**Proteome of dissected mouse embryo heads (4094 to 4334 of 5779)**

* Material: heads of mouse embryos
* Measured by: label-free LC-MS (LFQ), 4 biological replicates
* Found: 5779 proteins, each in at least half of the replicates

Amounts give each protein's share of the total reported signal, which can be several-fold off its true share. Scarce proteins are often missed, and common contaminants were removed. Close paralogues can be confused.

| rank | symbol | description | amount (ppm) | found in |
| --- | --- | --- | --- | --- |
| 4094 | Dpm3 | Dolichol-phosphate mannosyltransferase subunit 3 | 9.3 | 4/4 |
| 4095 | Cnot8 | CCR4-NOT transcription complex subunit 8 | 9.3 | 4/4 |
| 4096 | Nudt14 | Uridine diphosphate glucose pyrophosphatase NUDT14 | 9.3 | 4/4 |
| 4097 | Tbk1 | Serine/threonine-protein kinase TBK1 | 9.3 | 4/4 |
| 4098 | Gabpb1 | GA-binding protein subunit beta-1 | 9.3 | 4/4 |
| 4099 | Hook1 | Protein Hook homolog 1 | 9.3 | 4/4 |
| 4100 | Mrpl50 | Large ribosomal subunit protein mL50 | 9.3 | 4/4 |
| 4101 | Ssna1 | Microtubule nucleation factor SSNA1 | 9.2 | 4/4 |
| 4102 | Nt5c3a | Cytosolic 5'-nucleotidase 3A | 9.2 | 4/4 |
| 4103 | Rasal2 | RAS protein activator like 2 | 9.2 | 4/4 |
| 4104 | Dlg3 | Disks large homolog 3 | 9.2 | 4/4 |
| 4105 | Gne | Bifunctional UDP-N-acetylglucosamine 2-epimerase/N-acetylmannosamine kinase | 9.2 | 4/4 |
| 4106 | Ebp | 3-beta-hydroxysteroid-Delta(8),Delta(7)-isomerase | 9.2 | 4/4 |
| 4107 | Flot1 | Flotillin-1 | 9.2 | 4/4 |
| 4108 | Stxbp4 | Syntaxin-binding protein 4 | 9.2 | 4/4 |
| 4109 | Nck2 | Cytoplasmic protein NCK2 | 9.2 | 4/4 |
| 4110 | Tsc2 | Tuberin | 9.2 | 4/4 |
| 4111 | Gadd45gip1 | Large ribosomal subunit protein mL64 | 9.2 | 4/4 |
| 4112 | Slc38a1 | Sodium-coupled neutral amino acid symporter 1 | 9.2 | 4/4 |
| 4113 | Smpd2 | Sphingomyelin phosphodiesterase 2 | 9.2 | 4/4 |
| 4114 | Ipo13 | Importin-13 | 9.2 | 4/4 |
| 4115 | Asf1a | Histone chaperone ASF1A | 9.1 | 4/4 |
| 4116 | Ube2f | NEDD8-conjugating enzyme UBE2F | 9.1 | 4/4 |
| 4117 | Tollip | Toll-interacting protein | 9.1 | 4/4 |
| 4118 | Mea1 | Male-enhanced antigen 1 | 9.1 | 4/4 |
| 4119 | Jmy | Junction-mediating and -regulatory protein | 9.1 | 3/4 |
| 4120 | Notch2 | Neurogenic locus notch homolog protein 2 | 9.1 | 4/4 |
| 4121 | Mllt1 | Btk-PH-domain binding protein | 9.1 | 4/4 |
| 4122 | Ormdl1 | ORM1-like protein 1 | 9.1 | 4/4 |
| 4123 | Fundc2 | FUN14 domain-containing protein 2 | 9.1 | 4/4 |
| 4124 | Vps16 | Vacuolar protein sorting-associated protein 16 homolog | 9.1 | 4/4 |
| 4125 | Nufip1 | FMR1-interacting protein NUFIP1 | 9.1 | 4/4 |
| 4126 | Cenph | Centromere protein H | 9.1 | 4/4 |
| 4127 | Ralgps2 | Ras-specific guanine nucleotide-releasing factor RalGPS2 | 9.1 | 4/4 |
| 4128 | Tulp3 | Tubby-related protein 3 | 9.1 | 4/4 |
| 4129 | Tagln3 | Transgelin-3 | 9 | 4/4 |
| 4130 | Birc5 | Baculoviral IAP repeat-containing protein 5 | 9 | 4/4 |
| 4131 | Ctu1 | Cytoplasmic tRNA 2-thiolation protein 1 | 9 | 4/4 |
| 4132 | Spg21 | Maspardin | 9 | 4/4 |
| 4133 | Fbxo38 | F-box only protein 38 | 9 | 3/4 |
| 4134 | Myh4 | Myosin-4 | 9 | 2/4 |
| 4135 | Rbm15b | Putative RNA-binding protein 15B | 9 | 4/4 |
| 4136 | Aven | Cell death regulator Aven | 9 | 4/4 |
| 4137 | Lxn | Latexin | 9 | 4/4 |
| 4138 | Dync2h1 | Cytoplasmic dynein 2 heavy chain 1 | 9 | 4/4 |
| 4139 | Carmil1 | F-actin-uncapping protein LRRC16A | 9 | 4/4 |
| 4140 | Katna1 | Katanin p60 ATPase-containing subunit A1 | 9 | 4/4 |
| 4141 | Dtd1 | D-aminoacyl-tRNA deacylase 1 | 9 | 4/4 |
| 4142 | Lnpk | Endoplasmic reticulum junction formation protein lunapark | 9 | 4/4 |
| 4143 | Fxn | Frataxin, mitochondrial | 9 | 3/4 |
| 4144 | Sh3bp4 | SH3 domain-binding protein 4 | 9 | 3/4 |
| 4145 | Gon4l | GON-4-like protein | 8.9 | 4/4 |
| 4146 | Ice1 | Little elongation complex subunit 1 | 8.9 | 4/4 |
| 4147 | Ythdc2 | 3'-5' RNA helicase YTHDC2 | 8.9 | 4/4 |
| 4148 | Prmt9 | Protein arginine N-methyltransferase 9 | 8.9 | 4/4 |
| 4149 | Slu7 | Pre-mRNA-splicing factor SLU7 | 8.9 | 4/4 |
| 4150 | Dpcd | Protein DPCD | 8.9 | 4/4 |
| 4151 | Qrsl1 | Glutamyl-tRNA(Gln) amidotransferase subunit A, mitochondrial | 8.9 | 4/4 |
| 4152 | Lrch3 | DISP complex protein LRCH3 | 8.9 | 4/4 |
| 4153 | Wipf2 | WAS/WASL-interacting protein family member 2 | 8.9 | 4/4 |
| 4154 | Mbtd1 | MBT domain-containing protein 1 | 8.9 | 4/4 |
| 4155 | Spdl1 | Protein Spindly | 8.8 | 4/4 |
| 4156 | Nubp1 | Cytosolic Fe-S cluster assembly factor NUBP1 | 8.8 | 4/4 |
| 4157 | Ptgr1 | Prostaglandin reductase 1 | 8.8 | 4/4 |
| 4158 | Cetn3 | Centrin-3 | 8.8 | 4/4 |
| 4159 | Selenof | Selenoprotein F | 8.8 | 4/4 |
| 4160 | Terf2 | Telomeric repeat-binding factor 2 | 8.8 | 4/4 |
| 4161 | Ccnb2 | G2/mitotic-specific cyclin-B2 | 8.8 | 4/4 |
| 4162 | Baiap2 | BAR/IMD domain-containing adapter protein 2 | 8.8 | 4/4 |
| 4163 | Slc31a1 | High affinity copper uptake protein 1 | 8.8 | 4/4 |
| 4164 | Arl14ep | ARL14 effector protein | 8.8 | 4/4 |
| 4165 | Baz2b | Bromodomain adjacent to zinc finger domain protein 2B | 8.8 | 4/4 |
| 4166 | Csrp3 | Cysteine and glycine-rich protein 3 | 8.8 | 3/4 |
| 4167 | Senp7 | Sentrin-specific protease 7 | 8.7 | 4/4 |
| 4168 | Akap1 | A-kinase anchor protein 1, mitochondrial | 8.7 | 4/4 |
| 4169 | Znf830 | Zinc finger protein 830 | 8.7 | 4/4 |
| 4170 | Ptcd2 | Pentatricopeptide repeat-containing protein 2, mitochondrial | 8.7 | 4/4 |
| 4171 | Rad18 | E3 ubiquitin-protein ligase RAD18 | 8.7 | 4/4 |
| 4172 | Ppp2r5c | Serine/threonine-protein phosphatase 2A 56 kDa regulatory subunit gamma isoform | 8.7 | 4/4 |
| 4173 | Bid | BH3-interacting domain death agonist | 8.7 | 3/4 |
| 4174 | Ptprk | Receptor-type tyrosine-protein phosphatase kappa | 8.7 | 4/4 |
| 4175 | Ccdc88c | Protein Daple | 8.7 | 4/4 |
| 4176 | Asap1 | Arf-GAP with SH3 domain, ANK repeat and PH domain-containing protein 1 | 8.7 | 4/4 |
| 4177 | Clcc1 | Chloride channel CLIC-like protein 1 | 8.7 | 4/4 |
| 4178 | Tf | Serotransferrin | 8.7 | 3/4 |
| 4179 | Mtcl1 | Microtubule cross-linking factor 1 | 8.7 | 4/4 |
| 4180 | Psmd10 | 26S proteasome non-ATPase regulatory subunit 10 | 8.7 | 4/4 |
| 4181 | Papolg | Poly(A) polymerase gamma | 8.7 | 4/4 |
| 4182 | Mogat2 | 2-acylglycerol O-acyltransferase 2 | 8.7 | 3/4 |
| 4183 | Pex13 | Peroxisomal membrane protein PEX13 | 8.7 | 4/4 |
| 4184 | Fem1b | Protein fem-1 homolog B | 8.7 | 4/4 |
| 4185 | Emc4 | ER membrane protein complex subunit 4 | 8.6 | 4/4 |
| 4186 | Ubr3 | E3 ubiquitin-protein ligase UBR3 | 8.6 | 4/4 |
| 4187 | Zswim8 | Zinc finger SWIM domain-containing protein 8 | 8.6 | 4/4 |
| 4188 | Hemk2 | Methyltransferase HEMK2 | 8.6 | 4/4 |
| 4189 | Vps45 | Vacuolar protein sorting-associated protein 45 | 8.6 | 4/4 |
| 4190 | Zfp41 | Zinc finger protein 41 | 8.6 | 4/4 |
| 4191 | Tcf25 | Ribosome quality control complex subunit TCF25 | 8.6 | 4/4 |
| 4192 | Gss | Glutathione synthetase | 8.6 | 4/4 |
| 4193 | Eps15 | Epidermal growth factor receptor substrate 15 | 8.6 | 4/4 |
| 4194 | Sap30 | Histone deacetylase complex subunit SAP30 | 8.6 | 4/4 |
| 4195 | Dhx40 | Probable ATP-dependent RNA helicase DHX40 | 8.6 | 4/4 |
| 4196 | Nsmce3 | Non-structural maintenance of chromosomes element 3 homolog | 8.6 | 4/4 |
| 4197 | Fam169a | Soluble lamin-associated protein of 75 kDa | 8.6 | 4/4 |
| 4198 | Agpat4 | 1-acyl-sn-glycerol-3-phosphate acyltransferase delta | 8.6 | 4/4 |
| 4199 | Dph5 | Diphthine methyl ester synthase | 8.6 | 4/4 |
| 4200 | Pdzd8 | PDZ domain-containing protein 8 | 8.6 | 4/4 |
| 4201 | Snapin | SNARE-associated protein Snapin | 8.6 | 4/4 |
| 4202 | Yes1 | Tyrosine-protein kinase Yes | 8.6 | 4/4 |
| 4203 | 2700097O09Rik | RIKEN cDNA 2700097O09 gene | 8.6 | 4/4 |
| 4204 | Dhrs13 | Dehydrogenase/reductase SDR family member 13 | 8.6 | 4/4 |
| 4205 | Zfp362 | Zinc finger protein 362 | 8.5 | 4/4 |
| 4206 | Crb2 | Protein crumbs homolog 2 | 8.5 | 4/4 |
| 4207 | Edrf1 | Erythroid differentiation-related factor 1 | 8.5 | 4/4 |
| 4208 | Cdh5 | Cadherin-5 | 8.5 | 3/4 |
| 4209 | Med29 | Mediator of RNA polymerase II transcription subunit 29 | 8.5 | 4/4 |
| 4210 | Retreg3 | Reticulophagy regulator 3 | 8.5 | 4/4 |
| 4211 | Cthrc1 | Collagen triple helix repeat-containing protein 1 | 8.5 | 4/4 |
| 4212 | Txlng | Gamma-taxilin | 8.5 | 4/4 |
| 4213 | Nsmce1 | Non-structural maintenance of chromosomes element 1 homolog | 8.5 | 4/4 |
| 4214 | Itpr1 | Inositol 1,4,5-trisphosphate-gated calcium channel ITPR1 | 8.5 | 4/4 |
| 4215 | Ak1 | Adenylate kinase isoenzyme 1 | 8.5 | 4/4 |
| 4216 | Gemin6 | Gem-associated protein 6 | 8.5 | 4/4 |
| 4217 | Irgq | Immunity-related GTPase family Q protein | 8.5 | 4/4 |
| 4218 | Tmem109 | Voltage-gated monoatomic cation channel TMEM109 | 8.5 | 2/4 |
| 4219 | Ndufv3 | NADH:ubiquinone oxidoreductase core subunit V3 | 8.5 | 4/4 |
| 4220 | Ddx55 | ATP-dependent RNA helicase DDX55 | 8.4 | 4/4 |
| 4221 | Sra1 | Steroid receptor RNA activator 1 | 8.4 | 4/4 |
| 4222 | Mrps17 | Small ribosomal subunit protein uS17m | 8.4 | 4/4 |
| 4223 | Cdipt | CDP-diacylglycerol--inositol 3-phosphatidyltransferase | 8.4 | 4/4 |
| 4224 | Cfap36 | Cilia- and flagella-associated protein 36 | 8.4 | 4/4 |
| 4225 | Ube2g2 | Ubiquitin-conjugating enzyme E2 G2 | 8.4 | 4/4 |
| 4226 | Loxl2 | Lysyl oxidase homolog 2 | 8.4 | 4/4 |
| 4227 | Znf48 | Zinc finger protein 48 | 8.4 | 4/4 |
| 4228 | Usp1 | Ubiquitin carboxyl-terminal hydrolase 1 | 8.4 | 4/4 |
| 4229 | Shprh | E3 ubiquitin-protein ligase SHPRH | 8.4 | 4/4 |
| 4230 | Tasor2 | Protein TASOR 2 | 8.4 | 4/4 |
| 4231 | Tonsl | Tonsoku-like protein | 8.4 | 4/4 |
| 4232 | Tmem201 | Transmembrane protein 201 | 8.4 | 4/4 |
| 4233 | Raph1 | Ras association (RalGDS/AF-6) and pleckstrin homology domains 1 | 8.4 | 4/4 |
| 4234 | Rrn3 | RNA polymerase I-specific transcription initiation factor RRN3 | 8.4 | 4/4 |
| 4235 | Smtnl2 | Smoothelin-like protein 2 | 8.4 | 4/4 |
| 4236 | Mtpap | Poly(A) RNA polymerase, mitochondrial | 8.4 | 4/4 |
| 4237 | Gaa | Lysosomal alpha-glucosidase | 8.4 | 4/4 |
| 4238 | Coq9 | Ubiquinone biosynthesis protein COQ9, mitochondrial | 8.3 | 4/4 |
| 4239 | Senp6 | Sentrin-specific protease 6 | 8.3 | 4/4 |
| 4240 | Dpy19l1 | Protein C-mannosyl-transferase DPY19L1 | 8.3 | 4/4 |
| 4241 | Tsc22d4 | TSC22 domain family protein 4 | 8.3 | 4/4 |
| 4242 | Galm | Galactose mutarotase | 8.3 | 4/4 |
| 4243 | Cldn6 | Claudin-6 | 8.3 | 4/4 |
| 4244 | Commd2 | COMM domain-containing protein 2 | 8.3 | 4/4 |
| 4245 | Snrnp27 | U4/U6.U5 small nuclear ribonucleoprotein 27 kDa protein | 8.3 | 4/4 |
| 4246 | Tpp1 | Tripeptidyl-peptidase 1 | 8.3 | 4/4 |
| 4247 | Wdr7 | WD repeat-containing protein 7 | 8.3 | 3/4 |
| 4248 | Yrdc | Threonylcarbamoyl-AMP synthase | 8.3 | 4/4 |
| 4249 | Smyd3 | Histone-lysine N-methyltransferase SMYD3 | 8.3 | 4/4 |
| 4250 | Spon1 | Spondin-1 | 8.3 | 3/4 |
| 4251 | Commd7 | COMM domain-containing protein 7 | 8.3 | 4/4 |
| 4252 | Vezf1 | Vascular endothelial zinc finger 1 | 8.3 | 4/4 |
| 4253 | Uros | Uroporphyrinogen-III synthase | 8.3 | 4/4 |
| 4254 | Tbl1xr1 | F-box-like/WD repeat-containing protein TBL1XR1 | 8.3 | 4/4 |
| 4255 | Zdbf2 | DBF4-type zinc finger-containing protein 2 homolog | 8.2 | 4/4 |
| 4256 | Zfyve1 | Zinc finger FYVE domain-containing protein 1 | 8.2 | 3/4 |
| 4257 | Parvb | Beta-parvin | 8.2 | 4/4 |
| 4258 | Cactin | Splicing factor Cactin | 8.2 | 4/4 |
| 4259 | Ubap1 | Ubiquitin-associated protein 1 | 8.2 | 4/4 |
| 4260 | Afg3l1 | Mitochondrial inner membrane m-AAA protease component AFG3L1 | 8.2 | 4/4 |
| 4261 | Ndufs7 | NADH dehydrogenase [ubiquinone] iron-sulfur protein 7, mitochondrial | 8.2 | 4/4 |
| 4262 | Med27 | Mediator of RNA polymerase II transcription subunit 27 | 8.2 | 4/4 |
| 4263 | H2ax | Histone H2AX | 8.2 | 4/4 |
| 4264 | Map2k7 | Dual specificity mitogen-activated protein kinase kinase 7 | 8.2 | 4/4 |
| 4265 | Hsd17b8 | (3R)-3-hydroxyacyl-CoA dehydrogenase | 8.2 | 4/4 |
| 4266 | Pcdhgc3 | Protocadherin gamma-C3 | 8.2 | 4/4 |
| 4267 | Echdc1 | Ethylmalonyl-CoA decarboxylase | 8.2 | 4/4 |
| 4268 | Cdyl | Chromodomain Y-like protein | 8.2 | 4/4 |
| 4269 | Crbn | Protein cereblon | 8.2 | 4/4 |
| 4270 | Med18 | Mediator of RNA polymerase II transcription subunit 18 | 8.2 | 4/4 |
| 4271 | Adar | Double-stranded RNA-specific adenosine deaminase | 8.1 | 4/4 |
| 4272 | Mrps18c | Small ribosomal subunit protein bS18m | 8.1 | 4/4 |
| 4273 | Fmnl2 | Formin-like protein 2 | 8.1 | 4/4 |
| 4274 | Septin10 | Septin-10 | 8.1 | 4/4 |
| 4275 | Cep97 | Centrosomal protein of 97 kDa | 8.1 | 3/4 |
| 4276 | Sh2b1 | SH2B adapter protein 1 | 8.1 | 4/4 |
| 4277 | Mrpl17 | Large ribosomal subunit protein bL17m | 8.1 | 4/4 |
| 4278 | Sbf1 | Myotubularin-related protein 5 | 8.1 | 4/4 |
| 4279 | Ranbp10 | Ran-binding protein 10 | 8.1 | 4/4 |
| 4280 | Nabp2 | SOSS complex subunit B1 | 8.1 | 4/4 |
| 4281 | Kat2a | Histone acetyltransferase KAT2A | 8.1 | 3/4 |
| 4282 | Ncoa3 | Nuclear receptor coactivator 3 | 8.1 | 4/4 |
| 4283 | Lef1 | Lymphoid enhancer-binding factor 1 | 8.1 | 4/4 |
| 4284 | Wrnip1 | ATPase WRNIP1 | 8.1 | 4/4 |
| 4285 | Prkacb | cAMP-dependent protein kinase catalytic subunit beta | 8.1 | 4/4 |
| 4286 | Tmf1 | TATA element modulatory factor | 8.1 | 3/4 |
| 4287 | Rbm45 | RNA-binding protein 45 | 8.1 | 4/4 |
| 4288 | Casc3 | Protein CASC3 | 8.1 | 4/4 |
| 4289 | Txnrd2 | Thioredoxin reductase 2, mitochondrial | 8.1 | 4/4 |
| 4290 | Polb | DNA polymerase beta | 8.1 | 4/4 |
| 4291 | Selenos | Selenoprotein S | 8 | 4/4 |
| 4292 | Znhit2 | Zinc finger HIT domain-containing protein 2 | 8 | 4/4 |
| 4293 | Efnb2 | Ephrin-B2 | 8 | 3/4 |
| 4294 | Tpbg | Trophoblast glycoprotein | 8 | 4/4 |
| 4295 | Frmd8 | FERM domain-containing protein 8 | 8 | 4/4 |
| 4296 | Ammecr1l | AMMECR1-like protein | 8 | 4/4 |
| 4297 | Erlin1 | Erlin-1 | 8 | 4/4 |
| 4298 | Itga9 | Integrin alpha-9 | 8 | 3/4 |
| 4299 | Plvap | Plasmalemma vesicle associated protein | 8 | 3/4 |
| 4300 | Tpmt | Thiopurine S-methyltransferase | 8 | 4/4 |
| 4301 | Ark2n | Protein ARK2N | 8 | 4/4 |
| 4302 | Mrps11 | Small ribosomal subunit protein uS11m | 8 | 4/4 |
| 4303 | Pank4 | 4'-phosphopantetheine phosphatase | 8 | 4/4 |
| 4304 | Nsl1 | Kinetochore-associated protein NSL1 homolog | 7.9 | 4/4 |
| 4305 | Llgl2 | LLGL scribble cell polarity complex component 2 | 7.9 | 4/4 |
| 4306 | Etv6 | Transcription factor ETV6 | 7.9 | 4/4 |
| 4307 | Synrg | Synergin gamma | 7.9 | 4/4 |
| 4308 | Slmap | Sarcolemmal membrane-associated protein | 7.9 | 3/4 |
| 4309 | Brms1l | Breast cancer metastasis-suppressor 1-like protein | 7.9 | 4/4 |
| 4310 | Hccs | Holocytochrome c-type synthase | 7.9 | 4/4 |
| 4311 | Ten1 | CST complex subunit TEN1 | 7.9 | 4/4 |
| 4312 | Tigar | Fructose-2,6-bisphosphatase TIGAR | 7.9 | 3/4 |
| 4313 | Dffa | DNA fragmentation factor subunit alpha | 7.9 | 3/4 |
| 4314 | Tsen15 | tRNA-splicing endonuclease subunit Sen15 | 7.9 | 4/4 |
| 4315 | Commd5 | COMM domain-containing protein 5 | 7.9 | 4/4 |
| 4316 | Thap11 | THAP domain-containing protein 11 | 7.9 | 4/4 |
| 4317 | Cirbp | Cold-inducible RNA-binding protein | 7.9 | 4/4 |
| 4318 | Mtnd5 | NADH-ubiquinone oxidoreductase chain 5 | 7.9 | 4/4 |
| 4319 | Timmdc1 | Complex I assembly factor TIMMDC1, mitochondrial | 7.9 | 4/4 |
| 4320 | Ndufaf1 | Complex I intermediate-associated protein 30, mitochondrial | 7.9 | 4/4 |
| 4321 | Med15 | Mediator of RNA polymerase II transcription subunit 15 | 7.9 | 4/4 |
| 4322 | Pias2 | E3 SUMO-protein ligase PIAS2 | 7.9 | 4/4 |
| 4323 | Ift140 | Intraflagellar transport protein 140 homolog | 7.9 | 4/4 |
| 4324 | Mettl6 | tRNA N(3)-cytidine methyltransferase METTL6 | 7.9 | 3/4 |
| 4325 | Calcoco1 | Calcium-binding and coiled-coil domain-containing protein 1 | 7.8 | 3/4 |
| 4326 | Kcmf1 | E3 ubiquitin-protein ligase KCMF1 | 7.8 | 4/4 |
| 4327 | Dda1 | DET1- and DDB1-associated protein 1 | 7.8 | 3/4 |
| 4328 | Fblim1 | Filamin-binding LIM protein 1 | 7.8 | 4/4 |
| 4329 | Tfap4 | Activator protein 4 | 7.8 | 4/4 |
| 4330 | Cep290 | Centrosomal protein of 290 kDa | 7.8 | 3/4 |
| 4331 | Man1a2 | Mannosyl-oligosaccharide 1,2-alpha-mannosidase IB | 7.8 | 4/4 |
| 4332 | Gmeb2 | Glucocorticoid modulatory element-binding protein 2 | 7.7 | 3/4 |
| 4333 | Chn1 | N-chimaerin | 7.7 | 4/4 |
| 4334 | Nubpl | Iron-sulfur cluster transfer protein NUBPL | 7.7 | 4/4 |